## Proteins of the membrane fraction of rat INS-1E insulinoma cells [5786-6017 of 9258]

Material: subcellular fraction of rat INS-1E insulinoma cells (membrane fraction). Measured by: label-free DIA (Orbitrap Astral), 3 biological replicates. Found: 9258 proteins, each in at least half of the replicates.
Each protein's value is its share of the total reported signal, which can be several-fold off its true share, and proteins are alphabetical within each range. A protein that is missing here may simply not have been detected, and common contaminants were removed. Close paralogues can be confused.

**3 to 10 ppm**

| Gene | Description |
| --- | --- |
| AC139642.2 | Coiled-coil domain-containing protein 72 |
| Acy1 | N-acyl-aliphatic-L-amino acid amidohydrolase |
| Ahsa1 | Activator of 90 kDa heat shock protein ATPase homolog 1 |
| Akap10 | A-kinase anchoring protein 10 |
| Akap11 | A-kinase anchoring protein 11 |
| Akt1 | RAC-alpha serine/threonine-protein kinase |
| Aldh16a1 | Aldehyde dehydrogenase family 16 member A1 |
| Aldh2 | aldehyde dehydrogenase (NAD(+)) |
| Amph | Amphiphysin |
| Ankrd12 | Ankyrin repeat domain 12 |
| Ankrd44 | Ankyrin repeat domain 44 |
| Ap4b1 | AP complex subunit beta |
| Ap4e1 | AP-4 complex subunit epsilon |
| Aqp11 | Aquaporin-11 |
| Arsa | Arylsulfatase A |
| Atg13 | Autophagy-related protein 13 |
| Aurka | Aurora kinase A |
| Bicra | BRD4 interacting chromatin remodeling complex associated protein |
| Bltp3a | Bridge-like lipid transfer protein family member 3A |
| Bmp2k | BMP-2 inducible kinase |
| Bop1 | Ribosome biogenesis protein BOP1 |
| Brsk1 | Serine/threonine-protein kinase BRSK1 |
| C1h19orf47 | Uncharacterized protein C19orf47 homolog |
| Cacna1c | Voltage-dependent L-type calcium channel subunit alpha |
| Cactin | Splicing factor Cactin |
| Cacul1 | CDK2-associated and cullin domain-containing protein 1 |
| Cand2 | Cullin-associated NEDD8-dissociated protein 2 |
| Cbx2 | Chromobox 2 |
| Cbx7 | Chromobox 7 |
| Cc2d1a | Coiled-coil and C2 domain-containing protein 1A |
| Cc2d1b | Coiled-coil and C2 domain-containing protein 1B |
| Ccdc136 | Coiled-coil domain containing 136 |
| Ccnb1 | G2/mitotic-specific cyclin-B1 |
| Cdk2ap1 | Cyclin-dependent kinase 2 associated protein 1 |
| Cenpo | Centromere protein O |
| Chchd1 | Coiled-coil-helix-coiled-coil-helix domain containing 1 |
| Chmp1a | Charged multivesicular body protein 1A |
| Chmp3 | Charged multivesicular body protein 3 |
| Chrac1 | Chromatin accessibility complex subunit 1 |
| Ciao2b | Cytosolic iron-sulfur assembly component 2B |
| Ckap2l | Cytoskeleton associated protein 2-like |
| Clip3 | CAP-GLY domain containing linker protein 3 |
| Cntnap1 | Contactin-associated protein 1 |
| Cobll1 | Cordon-bleu WH2 repeat protein-like 1 |
| Cryzl1 | Crystallin zeta like 1 |
| Ctif | Cap binding complex dependent translation initiation factor |
| Cyp4f17 | Cytochrome P450, family 4, subfamily f, polypeptide 39 |
| Cyth2 | Cytohesin-2 |
| Dcaf8 | DDB1- and CUL4-associated factor 8 |
| Ddi2 | DNA damage inducible 1 homolog 2 |
| Diaph1 | Protein diaphanous homolog 1 |
| Dis3l2 | DIS3-like exonuclease 2 |
| Dnlz | DNL-type zinc finger |
| Dnttip2 | Deoxynucleotidyltransferase, terminal, interacting protein 2 |
| Dpf1 | Double PHD fingers 1 |
| Dsp | Desmoplakin |
| Dtnbp1 | Dysbindin |
| Elovl4 | Elongation of very long chain fatty acids protein 4 |
| ENSRNOG00000065597 | Zinc finger protein 668 |
| Entpd6 | Ectonucleoside triphosphate diphosphohydrolase 6 |
| Ep300 | histone acetyltransferase |
| Epb41l4b | Band 4.1-like protein 4B |
| Epg5 | Ectopic P-granules 5 autophagy tethering factor |
| Fat3 | Protocadherin Fat 3 |
| Fbxo28 | F-box protein 28 |
| Fhod3 | Formin homology 2 domain containing 3 |
| Ficd | Protein adenylyltransferase FICD |
| Fig4 | FIG4 phosphoinositide 5-phosphatase |
| Fignl1 | Fidgetin-like protein 1 |
| Fnbp1l | Formin-binding protein 1-like |
| Fzd2 | Frizzled-2 |
| Fzd6 | Frizzled-6 |
| Gas2l1 | Growth arrest-specific 2 like 1 |
| Gdf15 | Growth/differentiation factor 15 |
| Gmfb | Glia maturation factor beta |
| Gnptab | N-acetylglucosamine-1-phosphate transferase subunits alpha and beta |
| Gopc | Golgi-associated PDZ and coiled-coil motif-containing protein |
| Gpatch11 | G patch domain-containing protein 11 |
| Gpd1l | Glycerol-3-phosphate dehydrogenase |
| Gsn | Gelsolin |
| Gtf2ird2 | GTF2I repeat domain containing 2 |
| Gtpbp3 | 5-taurinomethyluridine-[tRNA] synthase subunit GTPB3, mitochondrial |
| Heatr5a | HEAT repeat containing 5A |
| Heatr6 | HEAT repeat-containing protein 6 |
| Hint3 | Adenosine 5'-monophosphoramidase HINT3 |
| Homez | Homeobox and leucine zipper protein Homez |
| Hps3 | Hermansky-Pudlak syndrome 3 protein homolog |
| Hus1 | Checkpoint protein |
| Ift172 | Intraflagellar transport 172 |
| Ift81 | Intraflagellar transport protein 81 homolog |
| Igsf11 | Immunoglobulin superfamily member 11 |
| Iqgap3 | IQ motif containing GTPase activating protein 3 |
| Kctd10 | BTB/POZ domain-containing adapter for CUL3-mediated RhoA degradation protein 3 |
| Kdelr3 | ER lumen protein-retaining receptor |
| Kdm5b | Lysine-specific demethylase 5B |
| Klf10 | Krueppel-like factor 10 |
| Klhdc10 | Kelch domain-containing protein 10 |
| Klhl12 | Kelch-like family member 12 |
| Leng9 | Leukocyte receptor cluster member 9 |
| Lims1 | LIM and senescent cell antigen-like-containing domain protein |
| Lipt1 | Lipoyl amidotransferase LIPT1, mitochondrial |
| LOC134486458 | PET117 homolog |
| Loxl2 | Lysyl oxidase homolog |
| Lrp8 | Low-density lipoprotein receptor-related protein 8 |
| Lrrc73 | Leucine-rich repeat-containing protein 73 |
| Lrrn1 | Leucine-rich repeat neuronal protein 1 |
| Ltv1 | Protein LTV1 homolog |
| Lxn | Latexin |
| Lysmd3 | LysM and putative peptidoglycan-binding domain-containing protein 3 |
| Lysmd4 | LysM and putative peptidoglycan-binding domain-containing protein 4 |
| Lztr1 | Leucine zipper like post translational regulator 1 |
| Mak16 | Protein MAK16 homolog |
| Map4k3 | Mitogen-activated protein kinase kinase kinase kinase |
| Mat1a | S-adenosylmethionine synthase |
| Mat2a | S-adenosylmethionine synthase isoform type-2 |
| Max | Protein max |
| Mbtd1 | Mbt domain containing 1 |
| Mcmbp | Mini-chromosome maintenance complex-binding protein |
| Med13l | Mediator of RNA polymerase II transcription subunit 13 |
| Mex3a | Mex-3 RNA binding family member A |
| Mindy4 | Ubiquitin carboxyl-terminal hydrolase MINDY |
| Mpp3 | MAGUK p55 subfamily member 3 |
| Mtf2 | Metal-response element-binding transcription factor 2 |
| Mul1 | Mitochondrial ubiquitin ligase activator of NFKB 1 |
| Mycbp | Myc binding protein |
| Nipal2 | NIPA-like domain containing 2 |
| Nr1d2 | Nuclear receptor subfamily 1 group D member 2 |
| Nr3c1 | Glucocorticoid receptor |
| Nrcam | Neuronal cell adhesion molecule |
| Nub1 | NEDD8 ultimate buster 1 |
| Nudt5 | ADP-sugar pyrophosphatase |
| Nudt8 | Nudix hydrolase 8 |
| Ogfr | Opioid growth factor receptor |
| Ovol2 | Ovo-like zinc finger 2 |
| P2ry1 | P2Y purinoceptor 1 |
| P33monox | Putative monooxygenase p33MONOX |
| Paqr4 | Progestin and adipoQ receptor family member 4 |
| Patj | InaD-like protein |
| Pcbp4 | Poly(rC) binding protein 4 |
| Pcdhb7 | Protocadherin beta 7 |
| Pcdhgc5 | Protocadherin gamma subfamily B, 7 |
| Pdcd2 | Programmed cell death protein 2 |
| Pdss1 | All trans-polyprenyl-diphosphate synthase PDSS1 |
| Pfkfb3 | 6-phosphofructo-2-kinase/fructose-2,6-bisphosphatase 3 |
| Phactr4 | Phosphatase and actin regulator 4 |
| Plppr4 | Phospholipid phosphatase related 4 |
| Ppm1e | Protein phosphatase 1E |
| Ppp1r12c | Protein phosphatase 1 regulatory subunit |
| Ppp1r7 | Protein phosphatase 1 regulatory subunit 7 |
| Ppp2r1b | Serine/threonine-protein phosphatase 2A 65 kDa regulatory subunit A beta isoform |
| Ppp2r2a | Serine/threonine-protein phosphatase 2A 55 kDa regulatory subunit B alpha isoform |
| Ppp5c | Serine/threonine-protein phosphatase 5 |
| Ppp6r1 | Protein phosphatase 6, regulatory subunit 1 |
| Prdm10 | PR domain zinc finger protein 10 |
| Proser1 | Proline and serine rich 1 |
| Ptdss2 | Phosphatidylserine synthase 2 |
| Ptpn6 | Tyrosine-protein phosphatase non-receptor type |
| Rab12 | Ras-related protein Rab-12 |
| Rabgap1 | RAB GTPase activating protein 1 |
| Rara | Retinoic acid receptor, alpha |
| Rasa1 | Ras GTPase-activating protein 1 |
| Rassf6 | Ras association domain-containing protein 6 |
| Rev1 | DNA repair protein REV1 |
| Rfk | Riboflavin kinase |
| Rnf139 | E3 ubiquitin-protein ligase RNF139 |
| Rock1 | Rho-associated protein kinase |
| Rpf2 | Ribosome production factor 2 homolog |
| Rpia | Ribose-5-phosphate isomerase |
| Rreb1 | Ras-responsive element-binding protein 1 |
| Rrm1 | Ribonucleoside-diphosphate reductase |
| Rrm2l1 | Ribonucleoside-diphosphate reductase subunit M2 |
| Rrp36 | rRNA biogenesis protein RRP36 |
| Rsad1 | Radical S-adenosyl methionine domain-containing protein |
| Sbf2 | SET binding factor 2 |
| Secisbp2l | SECIS binding protein 2-like |
| Senp7 | SUMO specific peptidase 7 |
| Septin3 | Neuronal-specific septin-3 |
| Sesn2 | Sestrin 2 |
| Setd2 | [histone H3]-lysine(36) N-trimethyltransferase |
| Sfxn2 | Sidoreflexin |
| Shmt1 | Serine hydroxymethyltransferase |
| Slc25a21 | Mitochondrial 2-oxodicarboxylate carrier |
| Smg7 | Nonsense-mediated mRNA decay factor |
| Smtn | Smoothelin |
| Spag9 | C-Jun-amino-terminal kinase-interacting protein 4 |
| Spc25 | Kinetochore protein Spc25 |
| Sppl2a | Signal peptide peptidase-like 2A |
| Sppl3 | Signal peptide peptidase like 3 |
| Stam2 | Signal transducing adapter molecule 2 |
| Stk24 | Serine/threonine-protein kinase 24 |
| Stk3 | non-specific serine/threonine protein kinase |
| Stk32c | Serine/threonine-protein kinase 32C |
| Svip | Small VCP/p97-interacting protein |
| Syt12 | Synaptotagmin-12 |
| Taf9b | Transcription initiation factor TFIID subunit 9B |
| Tatdn2 | TatD DNase domain containing 2 |
| Tbc1d12 | TBC1 domain family member 12 |
| Tbc1d22a | TBC1 domain family, member 22a |
| Tbc1d24 | TBC1 domain family member 24 |
| Tbc1d9b | TBC1 domain family member 9B |
| Tbk1 | Serine/threonine-protein kinase TBK1 |
| Tdrd7 | Tudor domain-containing protein 7 |
| Telo2 | Telomere length regulation protein TEL2 homolog |
| Tent2 | Poly(A) RNA polymerase GLD2 |
| Thbs3 | Thrombospondin 3 |
| Tm2d3 | TM2 domain-containing protein 3 |
| Tmem120b | Transmembrane protein 120B |
| Tmem175 | Endosomal/lysosomal proton channel TMEM175 |
| Tmem231 | Transmembrane protein 231 |
| Tmem94 | Transmembrane protein 94 |
| Tmem98 | Transmembrane protein 98 |
| Tnfaip3 | Tumor necrosis factor alpha-induced protein 3 |
| Trim26 | Tripartite motif-containing 26 |
| Tsc2 | TSC complex subunit 2 |
| Ttc1 | Tetratricopeptide repeat protein 1 |
| Uba5 | Ubiquitin-like modifier-activating enzyme 5 |
| Ubr1 | E3 ubiquitin-protein ligase |
| Usp5 | Ubiquitin carboxyl-terminal hydrolase |
| Utp6 | UTP6 small subunit processome component |
| Vsnl1 | Visinin-like protein 1 |
| Vta1 | Vesicle trafficking 1 |
| Wwc1 | WW and C2 domain containing 1 |
| Zbtb3 | Zinc finger and BTB domain containing 3 |
| Zbtb47 | Zinc finger and BTB domain containing 47 |
| Zc3hc1 | Zc3hc1 protein |
| Zcchc18 | Zinc finger, CCHC domain containing 18 |
| Zer1 | Zyg-11 related, cell cycle regulator |
| Zfp277 | Zinc finger protein 277 |
| Zfp318 | Zinc finger protein 318 |
| Zfp407 | Zinc finger protein 407 |
| Zfp618 | Zinc finger protein 618 |
| Zfp771 | Zinc finger protein 771 |